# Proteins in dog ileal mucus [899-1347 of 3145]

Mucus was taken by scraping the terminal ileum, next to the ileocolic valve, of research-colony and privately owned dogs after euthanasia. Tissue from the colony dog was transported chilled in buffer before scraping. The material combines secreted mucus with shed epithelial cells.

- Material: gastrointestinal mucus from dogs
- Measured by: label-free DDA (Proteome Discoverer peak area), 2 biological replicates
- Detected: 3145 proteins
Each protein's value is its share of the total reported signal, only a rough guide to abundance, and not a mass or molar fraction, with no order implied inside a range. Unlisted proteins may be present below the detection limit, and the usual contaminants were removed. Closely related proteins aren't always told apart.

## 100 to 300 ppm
gene name	protein id	description
HIBCH	F1PLM8	3-hydroxyisobutyryl-CoA hydrolase, mitochondrial

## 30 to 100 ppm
gene	accession	name
A0A5F4C7B0	A0A5F4C7B0	Uncharacterized protein
A0A5F4CAR6	A0A5F4CAR6	RRM domain-containing protein
A0A5F4CDF9	A0A5F4CDF9	Uncharacterized protein
A0A5F4D1J7	A0A5F4D1J7	Uncharacterized protein
A0A5F4D4E1	A0A5F4D4E1	Uncharacterized protein
A0A5F4D7M2	A0A5F4D7M2	Dolichyl-diphosphooligosaccharide--protein glycosyltransferase subunit DAD1
A0A5F4D9A1	A0A5F4D9A1	Uncharacterized protein
A0A5F4DHB4	A0A5F4DHB4	Uncharacterized protein
ABCG2	J9P696	ATP binding cassette subfamily G member 2
ABHD6	E2QVK3	Abhydrolase domain containing 6
ACAD11	E2R0X5	Acyl-CoA dehydrogenase family member 11
ACAD9	F1PV09	Acyl-CoA dehydrogenase family member 9
ACADS	F1PLG8	Acyl-CoA dehydrogenase short chain
ACAT2	F1Q466	Acetyl-CoA acetyltransferase 2
ACOT9	E2RMR8	Acyl-CoA thioesterase 9
ACOX3	A0A5F4CDX7	Acyl-coenzyme A oxidase
ACSL4	F1PEH9	Acyl-CoA synthetase long chain family member 4
ACSS1	F1PUA2	Acetyl-coenzyme A synthetase
ADD1	A0A5F4C5C8	Adducin 1
ADK	A0A5F4CRH2	Adenosine kinase
ADSS2	A0A5F4BTJ1	Adenylosuccinate synthetase
AFG3L2	A0A5F4DLS2	AFG3 like matrix AAA peptidase subunit 2
AGK	E2RRR1	Acylglycerol kinase
AGPS	A0A5F4CYB3	Alkylglycerone-phosphate synthase
AHSA1	E2RSU7	Activator of HSP90 ATPase activity 1
AKR7L	F1PPZ7	Aldo-keto reductase family 7 like (gene/pseudogene)
ALDH18A1	E2QYZ0	Delta-1-pyrroline-5-carboxylate synthase
ALDH5A1	F1PP35	Succinate-semialdehyde dehydrogenase
ALDH9A1	A0A5F4BP76	Aldehyde dehydrogenase 9 family member A1
ANP32A	A0A5F4CK91	Acidic leucine-rich nuclear phosphoprotein 32 family member A
ANP32E	F6X8N0	Acidic nuclear phosphoprotein 32 family member E
ANXA1	F1P6B7	Annexin
AP1M2	F1PFJ0	AP-1 complex subunit mu-2
AP1S1	E2RLN5	AP complex subunit sigma
AP2A1	F1PE67	AP-2 complex subunit alpha
AP2M1	F1PQ79	AP-2 complex subunit mu
APEX1	J9PA46	DNA-(apurinic or apyrimidinic site) lyase
APOC3	A0A5F4DFV1	Apolipoprotein C-III
ARF6	E2RHL4	ADP ribosylation factor 6
ARHGAP1	A4GT58	Cdc42 GTPase-activating protein
ARHGAP18	F1PVX8	Rho-GAP domain-containing protein
ARRB1	A0A5F4CB12	Arrestin beta 1
ATP6V1A	E2QYG6	ATPase H+ transporting V1 subunit A
ATP6V1B2	E2RAC6	Vacuolar proton pump subunit B
ATP6V1E1	E2R1R4	Uncharacterized protein
BAK1	F6PMP8	BCL2 antagonist/killer 1
BDH1	E2RCC5	3-hydroxybutyrate dehydrogenase 1
BPNT2	E2RMJ7	Inositol monophosphatase domain containing 1
BTNL2	F1PLW7	Butyrophilin like 2
C21H11orf54	A0A5F4C7H6	Chromosome 21 C11orf54 homolog
CA4	E2RBS1	Carbonic anhydrase
CAB39	E2R8W7	Calcium binding protein 39
CAB39L	E2RIH2	Calcium binding protein 39 like
CAMK2G	E2RG57	Calcium/calmodulin dependent protein kinase II gamma
CANT1	A0A5F4CWL0	Uncharacterized protein
CAPNS1	J9NT23	Calpain small subunit 1
CARD8	A0A5F4D6E9	Uncharacterized protein
CASP6	J9NWK8	Caspase 6
CCAR2	E2RKJ1	Cell cycle and apoptosis regulator 2
CCDC47	E2RBH4	Coiled-coil domain containing 47
CD47	F1P6D7	CD47 molecule
CD74	E2RF90	CD74 molecule
CD82	J9P9V8	Tetraspanin
CDC37	E2RCN3	Cell division cycle 37
CDIPT	A0A5F4D1I7	CDP-diacylglycerol--inositol 3-phosphatidyltransferase
CDS1	A0A5F4CCU8	Phosphatidate cytidylyltransferase
CERS2	E2RQ68	Ceramide synthase 2
CHP1	A0A5F4BV23	Calcineurin like EF-hand protein 1
CIAPIN1	A0A5F4CHP1	Cytokine induced apoptosis inhibitor 1
CKMT2	E2RQ77	Creatine kinase, mitochondrial 2
CLDN4	E2RNC2	Claudin
CLIC4	E2RGI4	Chloride intracellular channel protein
CLINT1	J9P2S1	Clathrin interactor 1
CMAS	A0A5F4CBX1	Cytidine monophosphate N-acetylneuraminic acid synthetase
CPNE6	A0A5F4CVD7	Copine 6
CPO	A0A5F4C2N5	Carboxypeptidase O
CPOX	F1PW12	Coproporphyrinogen oxidase
CPT1A	F1PM56	Uncharacterized protein
CRAT	E2RQL6	Carnitine O-acetyltransferase
CRK	E2QWD3	CRK proto-oncogene, adaptor protein
CRKL	E2RF98	CRK like proto-oncogene, adaptor protein
CTH	A0A5F4DJF0	Cystathionine gamma-lyase
CTRL	F1PA60	Chymotrypsin like
CTSC	F1PSK8	Dipeptidyl peptidase 1
CTSD	A0A5F4CXM4	Cathepsin D
CTSS	F1PAK0	Cathepsin S
CTTN	E2RIQ2	Cortactin
CUBN	F1PK03	Cubilin
CYFIP1	F1PDQ4	Cytoplasmic FMR1-interacting protein
CYP51A1	E2RB98	Cytochrome P450 family 51 subfamily A member 1
DAZAP1	J9P972	DAZ associated protein 1
DBNL	H9GW54	Drebrin like
DCTN1	J9NWI6	Dynactin subunit 1
DDX1	A0A5F4D717	DEAD-box helicase 1
DDX39A	E2QY95	DExD-box helicase 39A
DDX6	E2RR01	DEAD-box helicase 6
DECR1	F1PSR3	2,4-dienoyl-CoA reductase 1
DEK	F1P9G4	DEK proto-oncogene
DENND2D	A0A5F4BVN4	DENN domain containing 2D
DERL1	A0A5F4D7L5	Derlin
DHRS11	F1PBC1	Dehydrogenase/reductase 11
DHRS7	A0A5F4D0B1	Dehydrogenase/reductase 7
DHX15	E2R2U3	DEAH-box helicase 15
DHX9	E2RNT3	DExH-box helicase 9
DLD	A0A5F4CYK9	Dihydrolipoyl dehydrogenase
DNAH8	J9NSZ6	Dynein axonemal heavy chain 8
DNAJA1	E2RM09	DnaJ heat shock protein family (Hsp40) member A1
DNAJB11	A0A5F4CJ08	DnaJ homolog subfamily B member 11
DNAJC3	A0A5F4CI97	DnaJ heat shock protein family (Hsp40) member C3
DPYD	A0A5F4CL66	Dihydropyrimidine dehydrogenase
DRG1	J9P0A6	Developmentally regulated GTP binding protein 1
DSG2	F1PGX1	Desmoglein-3
DYNLL2	E2RFR5	Dynein light chain
E2R7F3	E2R7F3	Uncharacterized protein
ECH1	E2R921	Enoyl-CoA hydratase 1
EFTUD2	A0A5F4DHK7	Elongation factor Tu GTP binding domain containing 2
EHD3	F1PXX1	EH domain containing 3
EIF2S1	E2RL17	Eukaryotic translation initiation factor 2 subunit alpha
EIF2S2	F1PZ47	Eukaryotic translation initiation factor 2 subunit beta
EIF2S3	E2RMK6	Eukaryotic translation initiation factor 2 subunit gamma
EIF3B	F1P969	Eukaryotic translation initiation factor 3 subunit B
EIF3C	E2RQP6	Eukaryotic translation initiation factor 3 subunit C
EIF3D	E2REK3	Eukaryotic translation initiation factor 3 subunit D
EIF3E	E2R1J6	Eukaryotic translation initiation factor 3 subunit E
EML2	F1PRU1	EMAP like 2
EML4	F1PY01	EMAP like 4
EPB41L3	A0A5F4C784	Erythrocyte membrane protein band 4.1 like 3
EPB41L5	A0A5F4CFF6	Band 4.1-like protein 5
EPHX1	A0A5F4DME0	Epoxide hydrolase
EPHX2	E2R993	Epoxide hydrolase 2
EPRS1	E2QUR2	Glutamyl-prolyl-tRNA synthetase
EPS8	J9P1R0	Epidermal growth factor receptor pathway substrate 8
EPX	A0A5F4CIC5	Eosinophil peroxidase
ERMP1	F1PSG1	Endoplasmic reticulum metallopeptidase 1
F1PNJ5	F1PNJ5	ZnF_CDGSH domain-containing protein
F1PSZ1	F1PSZ1	Uncharacterized protein
FAH	E2RS63	Fumarylacetoacetase
FAM71F1	E2RN38	Family with sequence similarity 71 member F1
FARP1	E2REU8	FERM, ARH/RhoGEF and pleckstrin domain protein 1
FBL	F1PQN3	Fibrillarin
FIS1	E2QTL3	Mitochondrial fission 1 protein
FKBP2	E2R9R5	Peptidylprolyl isomerase
FKBP4	A0A5F4C3Q3	Peptidylprolyl isomerase
FMO5	A0A5F4D3F0	Dimethylaniline monooxygenase
FUBP1	A0A5F4DIU8	Uncharacterized protein
FUS	F1PBJ4	FUS RNA binding protein
FUT8	F1PZQ9	Alpha-(1,6)-fucosyltransferase
G3BP1	A0A5F4D7I2	G3BP stress granule assembly factor 1
G6PD	E2R0I9	Glucose-6-phosphate 1-dehydrogenase
GALE	F1PI88	UDP-glucose 4-epimerase
GALNT2	A0A5F4CF35	Polypeptide N-acetylgalactosaminyltransferase
GAR1	F6XGZ6	H/ACA ribonucleoprotein complex subunit
GARS1	F1Q332	Glycyl-tRNA synthetase
GDPD1	E2RJA5	Glycerophosphodiester phosphodiesterase domain containing 1
GHITM	E2QUJ8	Growth hormone inducible transmembrane protein
GLRX3	F1PFB3	Glutaredoxin 3
GLS	E2RJ93	Glutaminase
GMPPA	A0A5F4CLG0	GDP-mannose pyrophosphorylase A
GMPPB	F6X690	GDP-mannose pyrophosphorylase B
GNAI2	A0A5F4BWN1	Guanine nucleotide-binding protein G(i) subunit alpha-2
GNAO1	A0A5F4BSA6	G protein subunit alpha o1
GNB1	A0A5S6DBH8	Guanine nucleotide-binding protein G(I)/G(S)/G(T) subunit beta-1
GNE	A0A5F4CF00	Glucosamine (UDP-N-acetyl)-2-epimerase/N-acetylmannosamine kinase
GNPDA1	E2QX53	Glucosamine-6-phosphate isomerase
GNPDA2	A0A5F4CGW8	Glucosamine-6-phosphate deaminase 2
GRAMD2B	A0A5F4CYL2	GRAM domain containing 2B
GUK1	F1PTF0	Guanylate kinase 1
GYG1	F1PVB5	Glycogenin 1
GZMA	F1PDP2	Granzyme A
HDAC1	F6X8F5	Histone deacetylase 1
HDAC2	F1PR63	Histone deacetylase 2
HDLBP	E2RET1	High density lipoprotein binding protein
HEXB	F1Q1M8	Hexosaminidase subunit beta
HIP1R	A0A5F4CMB3	Huntingtin interacting protein 1 related
HK1	A0A5F4DB28	Hexokinase 1
HMGA1	G1K277	High mobility group protein HMG-I/HMG-Y
HMGB2	E2QY30	High mobility group box 2
HMGB3	J9NVS3	High mobility group box 3
HP1BP3	E2RDF9	Heterochromatin protein 1 binding protein 3
HPRT1	J9NVT2	Hypoxanthine phosphoribosyltransferase
HSD17B10	E2R9F5	Hydroxysteroid 17-beta dehydrogenase 10
HSD17B12	E2RJ79	Hydroxysteroid 17-beta dehydrogenase 12
HTATIP2	A0A5F4D4H8	HIV-1 Tat interactive protein 2
HYI	E2RMT0	Hydroxypyruvate isomerase (putative)
IDH3B	E2QUB9	Isocitrate dehydrogenase
ILF2	E2R9T6	Interleukin enhancer binding factor 2
ILF3	A0A5F4BQ51	Interleukin enhancer binding factor 3
ISG15	E2R7R1	ISG15 ubiquitin like modifier
ITPK1	J9NW00	Inositol-tetrakisphosphate 1-kinase
IVD	E2RRP1	Isovaleryl-CoA dehydrogenase
J9NTI9	J9NTI9	40S ribosomal protein S27
KHDRBS1	J9NRH2	KH RNA binding domain containing, signal transduction associated 1
KIF5B	E2QTN0	Kinesin-like protein
KLC4	A0A5F4D704	Kinesin light chain
KLK1	F1Q0B9	Peptidase S1 domain-containing protein
KNG1	A0A5F4BRJ6	Kininogen 1
KPNA4	E2RPB3	Importin subunit alpha
KRAS	F1PXZ9	KRAS proto-oncogene, GTPase
LAD1	A0A5F4CT77	Ladinin 1
LGALS9	E2QXK6	Galectin
LGMN	A0A5F4D0W0	Legumain
LMAN1	E2QW60	Lectin, mannose binding 1
LOC100855730	F6UL10	Uncharacterized protein
LOC100856533	F1PIZ7	PKS_ER domain-containing protein
LOC100856570	J9P7I4	Trifunctional purine biosynthetic protein adenosine-3
LOC475163	J9P9S6	UDP-glucuronosyltransferase
LOC477556	A0A5F4CER3	Uncharacterized protein
LOC479922	L7N0N6	Alpha-amylase
LRRC19	E2RHB5	Leucine rich repeat containing 19
LSM4	F1PDH7	U6 snRNA-associated Sm-like protein LSm4
LSM7	F1Q1B1	Sm domain-containing protein
LSS	F1PD82	Terpene cyclase/mutase family member
LTF	F1PR54	Uncharacterized protein
MAGOHB	J9NWL3	Uncharacterized protein
MAN2A1	J9NRT0	Alpha-mannosidase
MAN2B1	F1PKB2	Alpha-mannosidase
MARK3	E2RJU3	Microtubule affinity regulating kinase 3
MAT2B	A0A5F4D7V6	Methionine adenosyltransferase 2 subunit beta
MATR3	F1PLN7	Uncharacterized protein
MCU	F1PD15	Calcium uniporter protein
MGAT1	E2RFM5	Mannosyl (alpha-1,3-)-glycoprotein beta-1,2-N-acetylglucosaminyltransferase
MGST3	F1PCR0	Microsomal glutathione S-transferase 3
MICAL1	A0A5F4BTI0	Microtubule associated monooxygenase, calponin and LIM domain containing 1
MICU2	E2REW0	Mitochondrial calcium uptake 2
MIEN1	E2QZ37	Migration and invasion enhancer 1
MOGAT2	F1PRI7	Acyltransferase
MPC2	E2REX4	Mitochondrial pyruvate carrier
MPDU1	E2R6F8	Mannose-P-dolichol utilization defect 1 protein
MPI	F1P6B2	Mannose-6-phosphate isomerase
MTCH2	A0A5F4CNT2	Mitochondrial carrier 2
MYO1E	A0A5F4CHW1	Myosin IE
NACA	E2R5M5	Nascent polypeptide associated complex subunit alpha 2
NAGK	J9NW96	BcrAD_BadFG domain-containing protein
NAP1L4	E2RPY1	Nucleosome assembly protein 1 like 4
NAPA	A0A5F4CLT5	NSF attachment protein alpha
NARS1	E2QV97	Asparaginyl-tRNA synthetase
NCKAP1	A0A5F4CLE7	NCK associated protein 1
NCOA5	J9NTL0	Nuclear receptor coactivator 5
NCSTN	A0A5F4DL21	Ncstrn_small domain-containing protein
ND5	Q49RC1	NADH-ubiquinone oxidoreductase chain 5
NDUFA10	E2RIG0	NADH dehydrogenase [ubiquinone] 1 alpha subcomplex subunit 10, mitochondrial
NDUFA12	F1PWZ9	NADH dehydrogenase [ubiquinone] 1 alpha subcomplex subunit 12
NDUFA13	F1P909	NADH:ubiquinone oxidoreductase subunit A13
NDUFB3	E2RRD6	NADH:ubiquinone oxidoreductase subunit B3
NDUFB4	A0A5F4DF91	NADH:ubiquinone oxidoreductase subunit B4
NDUFB7	E2QV28	NADH:ubiquinone oxidoreductase subunit B7
NDUFC2	E2RLB6	NADH dehydrogenase [ubiquinone] 1 subunit C2
NDUFV1	E2R514	NADH dehydrogenase [ubiquinone] flavoprotein 1, mitochondrial
NHLRC2	A0A5F4DJK0	NHL repeat containing 2
NIPSNAP3B	E2R3Z4	Nipsnap homolog 3B
NLRP6	E2QV00	NLR family pyrin domain containing 6
NMT1	E2RPZ9	Glycylpeptide N-tetradecanoyltransferase
NONO	F1PTP3	Non-POU domain containing octamer binding
NPTN	A0A5F4C4E4	Neuroplastin
NRBP1	E2REI7	Nuclear receptor binding protein 1
NSF	F1P6Z3	Vesicle-fusing ATPase
NT5C3B	E2R095	5'-nucleotidase
NUCB1	E2RSV9	Nucleobindin 1
NUDT3	E2RHG5	Nudix hydrolase 3
NUDT5	J9NXJ1	Nudix hydrolase 5
OLA1	F1PI87	Obg-like ATPase 1
OLFM4	F1PB68	Olfactomedin 4
OTC	E2RD27	Ornithine carbamoyltransferase
OTUB1	F1PIA2	OTU deubiquitinase, ubiquitin aldehyde binding 1
PABPN1	A0A5F4DCV6	Bcl-2-like protein 2
PACSIN2	F1PUE2	Protein kinase C and casein kinase substrate in neurons 2
PAFAH1B1	J9P388	Platelet-activating factor acetylhydrolase IB subunit alpha
PAK2	A0A5F4C5D1	Non-specific serine/threonine protein kinase
PCBD1	F1PU84	Pterin-4 alpha-carbinolamine dehydratase 1
PCMT1	A0A5F4CR66	Protein-L-isoaspartate (D-aspartate) O-methyltransferase
PCNA	A0A5F4DI51	Proliferating cell nuclear antigen
PDCD6	F1Q1H3	Programmed cell death 6
PDCD6IP	A0A5F4C9L8	Programmed cell death 6 interacting protein
PDLIM5	E2RBA8	PDZ and LIM domain 5
PDXK	J9P5E0	Pyridoxal kinase
PGAM2	A0A5F4CY32	Phosphoglycerate mutase
PGLS	E2RLQ6	6-phosphogluconolactonase
PGM1	F1PUL4	Phosphoglucomutase 1
PITPNB	F1PHZ3	Phosphatidylinositol transfer protein beta
PLB1	F1P8K4	Phospholipase B1
PLEKHG5	J9NXF6	Pleckstrin homology and RhoGEF domain containing G5
PLIN3	E2R125	Perilipin
PLPP1	F1PVT9	Phospholipid phosphatase 1
PLSCR1	A0A5F4CCM2	Phospholipid scramblase
PMM2	E2R832	Phosphomannomutase
POF1B	A0A5F4CSG6	POF1B actin binding protein
POLB	F1PKP7	DNA polymerase
PON2	F1PSG5	Serum paraoxonase/arylesterase 2
POR	F1P7R1	NADPH--cytochrome P450 reductase
PPA2	F1PXU2	Uncharacterized protein
PPID	E2QTC7	Peptidylprolyl isomerase D
PPIH	E2R198	Peptidyl-prolyl cis-trans isomerase
PPIP5K2	A0A5F4BVF8	Inositol hexakisphosphate and diphosphoinositol-pentakisphosphate kinase
PPP2R1B	A0A5F4BUR1	Protein phosphatase 2 scaffold subunit Abeta
PPP2R5D	F1P714	Serine/threonine-protein phosphatase 2A 56 kDa regulatory subunit
PPP6C	A0A5F4DER7	Serine/threonine-protein phosphatase
PPT1	A0A5K1V7X4	Palmitoyl-protein thioesterase 1
PRDX5	F1PFI3	Redoxin domain-containing protein
PRICKLE2	A0A5F4CA30	Prickle planar cell polarity protein 2
PRKACB	A0A5F4DKU7	Protein kinase cAMP-activated catalytic subunit beta
PRKAG2	A0A5F4C7N9	Protein kinase AMP-activated non-catalytic subunit gamma 2
PRKAR1A	E2QZV5	Protein kinase cAMP-dependent type I regulatory subunit alpha
PRKAR2B	E2RRA1	Protein kinase cAMP-dependent type II regulatory subunit beta
PRMT1	A0A5F4DIR5	Protein arginine methyltransferase 1
PRPF19	E2R8L3	Pre-mRNA processing factor 19
PRPF8	E2R4X9	Pre-mRNA processing factor 8
PSMB9	Q5W412	Proteasome subunit beta
PSMC1	F1PQ40	Proteasome 26S subunit, ATPase 1
PSMC2	F1PPH7	Proteasome 26S subunit, ATPase 2
PSMC5	E2RM61	Proteasome 26S subunit, ATPase 5
PSMC6	A0A5F4C8R9	AAA domain-containing protein
PSMD13	E2R5N5	Proteasome 26S subunit, non-ATPase 13
PSMD14	F1PGY4	Proteasome 26S subunit, non-ATPase 14
PSMD3	E2QUY7	Proteasome 26S subunit, non-ATPase 3
PSMD4	F1PRW0	Proteasome 26S subunit, non-ATPase 4
PSMD7	J9P6R1	Proteasome 26S subunit, non-ATPase 7
PTPRC	A0A5F4D2P3	Protein tyrosine phosphatase receptor type C
RAB18	A0A5F4BV93	RAB18, member RAS oncogene family
RAB6A	J9P652	RAB6A, member RAS oncogene family
RAC2	E2RJH1	Rac family small GTPase 2
RAD23B	E2R4A5	UV excision repair protein RAD23
RALA	J9NX28	RAS like proto-oncogene A
RALY	A0A5F4C062	RRM domain-containing protein
RANBP1	E2RHK9	RAN binding protein 1
RAP2B	J9NZ45	RAP2B, member of RAS oncogene family
RBBP7	E2RM49	RB binding protein 7, chromatin remodeling factor
RBM12	E2R9N5	RNA binding motif protein 12
RBM39	A0A5F4C7T8	RNA binding motif protein 39
RCC1	E2R5J1	Regulator of chromosome condensation 1
RCC2	E2QWR3	Regulator of chromosome condensation 2
RHOG	E2R020	Ras homolog family member G
RIPK4	F1P9D4	Receptor interacting serine/threonine kinase 4
RNASET2	F1PSV4	Uncharacterized protein
RNH1	F1PK29	Ribonuclease/angiogenin inhibitor 1
RPIA	J9NX73	Uncharacterized protein
RPL13A	F1PI16	60S ribosomal protein L13a
RPL18A	E2RL34	60S ribosomal protein L18a
RPL26	E2QUE7	KOW domain-containing protein
RPL35A	E2QYD8	Ribosomal protein L35a
RPS11	F2Z4N5	40S ribosomal protein S11
RPS15A	J9P798	Uncharacterized protein
RPS3A	F2Z4Q5	40S ribosomal protein S3a
RPS5	E2RIQ8	Ribosomal protein S5
RPS6KA1	A0A5F4CGV9	Ribosomal protein S6 kinase
RPS6KA3	A0A5F4CXJ9	Non-specific serine/threonine protein kinase
RRBP1	E2RL02	Ribosome-binding protein 1
RTCA	A0A5F4CUR0	RNA 3'-terminal phosphate cyclase
RTN3	A0A5F4CXX0	Reticulon
RTN4	A0A5F4CH77	Reticulon
RTRAF	E2RFC7	Uncharacterized protein
RUVBL1	E2RQC9	RuvB-like helicase
SACM1L	F1PJF2	SAC1 like phosphatidylinositide phosphatase
SAMM50	E2QSZ0	SAMM50 sorting and assembly machinery component
SCAMP2	J9NWF8	Secretory carrier-associated membrane protein
SCARB2	F1PGJ5	Scavenger receptor class B member 2
SCFD1	F1PLS0	Sec1 family domain containing 1
SEC11A	A0A5F4CEL6	Signal peptidase complex catalytic subunit SEC11
SEC14L2	A0A5F4C3T5	Uncharacterized protein
SEC22B	A0A5F4C0T2	SEC22 homolog B, vesicle trafficking protein (gene/pseudogene)
SEC24A	A0A5F4CC43	SEC24 homolog A, COPII coat complex component
SELENOF	A0A5F4DC59	Sep15_SelM domain-containing protein
SEPTIN2	F1PEK5	Septin 2
SEPTIN6	A0A5F4CL23	Septin 6
SEPTIN7	F1Q067	Septin 7
SEPTIN8	A0A5F4D5E9	Septin 8
SEPTIN9	F1PB08	Septin 9
SERPINB9	J9PAU8	Serpin family B member 9
SF3B3	E2RR33	Splicing factor 3b subunit 3
SF3B6	E2RRA3	Splicing factor 3b subunit 6
SGTA	F6XMP7	Small glutamine-rich tetratricopeptide repeat-containing protein alpha
SHMT2	E2R4L7	Serine hydroxymethyltransferase
SLC1A1	A0A5F4CVS3	Amino acid transporter
SLC25A10	F6XRN5	Uncharacterized protein
SLC25A11	E2R578	Solute carrier family 25 member 11
SLC25A13	F1PSC0	Solute carrier family 25 member 13
SLC25A18	F1Q248	Solute carrier family 25 member 18
SLC25A20	E2RSN2	Solute carrier family 25 member 20
SLC26A3	E2RSY4	Chloride anion exchanger
SLC27A4	F1PAM6	Solute carrier family 27 member 4
SLC28A3	A0A5F4C1L4	Sodium/nucleoside cotransporter
SLC39A4	F1PC23	Solute carrier family 39 member 4
SLC4A4	J9PAE0	Anion exchange protein
SLC51A	E2REQ9	Solute carrier family 51 alpha subunit
SNAP23	E2R516	Synaptosomal-associated protein
SNRNP200	A0A5F4DFD3	Small nuclear ribonucleoprotein U5 subunit 200
SNRPD1	E2RIW7	Small nuclear ribonucleoprotein Sm D1
SNRPD2	F1PSI7	Small nuclear ribonucleoprotein Sm D2
SNU13	A0A5F4CL78	Ribonucloprotein
SORL1	A0A5F4CQI3	Sortilin related receptor 1
SPINT1	A0A5F4C5C5	Serine peptidase inhibitor, Kunitz type 1
SPTLC1	E2RKV3	Serine palmitoyltransferase long chain base subunit 1
SPTLC2	E2RSR1	Serine palmitoyltransferase long chain base subunit 2
SRSF1	A0A5F4C829	Serine and arginine rich splicing factor 1
SSB	E2RH09	Small RNA binding exonuclease protection factor La
STARD10	A0A5F4CP51	StAR related lipid transfer domain containing 10
STIP1	F1P7V6	Stress induced phosphoprotein 1
STOML2	E2RKS8	Stomatin like 2
STT3A	A0A1W2NC67	Dolichyl-diphosphooligosaccharide--protein glycosyltransferase subunit STT3A
SUN1	A0A5F4CK34	Sad1 and UNC84 domain containing 1
SYNE3	E2RIL1	Spectrin repeat containing nuclear envelope family member 3
TAF15	A0A5F4CAA6	TATA-box binding protein associated factor 15
TAGLN	E2RAE8	Transgelin
TAPBP	A0A5F4CPL7	Tapasin
TARDBP	A0A5F4CL63	TAR DNA binding protein
TARS1	E2RHW7	Threonyl-tRNA synthetase
TECR	A0A5F4C073	Trans-2,3-enoyl-CoA reductase
THOP1	E2R2V4	Thimet oligopeptidase 1
TIA1	A0A5F4C867	TIA1 cytotoxic granule associated RNA binding protein
TLN1	F1PSC2	Talin 1
TM9SF2	E2R5Z5	Transmembrane 9 superfamily member
TM9SF4	F1PWE3	Transmembrane 9 superfamily member
TMC5	J9NXD8	Transmembrane channel-like protein
TMED5	E2RR38	Transmembrane p24 trafficking protein 5
TMED7	J9PB00	GOLD domain-containing protein
TMOD2	E2QWL1	Tropomodulin 2
TMX1	E2RK67	Thioredoxin related transmembrane protein 1
TNPO1	F1PZL7	Transportin 1
TNPO3	A0A5F4BPQ9	Transportin 3
TOMM22	E2RKA9	Uncharacterized protein
TOMM40	F1PWL7	Translocase of outer mitochondrial membrane 40
TOMM70	E2RKG3	Translocase of outer mitochondrial membrane 70
TPMT	J9NZW9	Thiopurine S-methyltransferase
TRA2A	A0A5F4C0M8	Transformer 2 alpha homolog
TRPM4	F6UTM0	Transient receptor potential cation channel subfamily M member 4
TST	E2RJF4	Sulfurtransferase
TUBAL3	F1P7S1	Tubulin alpha chain
TXNL1	A0A5F4CTK7	Thioredoxin like 1
UAP1	A0A5F4BYS9	UDP-N-acetylglucosamine pyrophosphorylase 1
UBE2I	A0A5F4BXH1	Ubiquitin conjugating enzyme E2 I
UBE2L6	E2RAL7	Ubiquitin conjugating enzyme E2 L6
UBE2V1	E2R2I5	Ubiquitin conjugating enzyme E2 V1
UBE2V2	J9NY44	Ubiquitin conjugating enzyme E2 V2
UBXN4	A0A5F4DHN5	UBX domain protein 4
UCHL3	F1PT17	Ubiquitin carboxyl-terminal hydrolase
UGP2	E2R5R9	UTP--glucose-1-phosphate uridylyltransferase
UQCRB	F1PLP2	Cytochrome b-c1 complex subunit 7
UQCRQ	E2RTB5	Ubiquinol-cytochrome c reductase complex III subunit VII
USO1	E2R8C6	USO1 vesicle transport factor
USP14	A0A5F4C8J6	Ubiquitin carboxyl-terminal hydrolase
USP5	F1P9P5	Ubiquitin carboxyl-terminal hydrolase
USP7	A0A5F4D7F1	Ubiquitin specific peptidase 7
VAMP3	J9P1V7	Vesicle associated membrane protein 3
VAPA	E2R580	VAMP associated protein A
VPS28	E2RP16	Vacuolar protein sorting-associated protein 28 homolog
VPS29	A0A5F4D6S6	Vacuolar protein sorting-associated protein 29
WASF2	E2RR96	Wiskott-Aldrich syndrome protein family member
WDR61	E2RBV0	WD repeat domain 61
ZDBF2	J9P7B0	Zinc finger DBF-type containing 2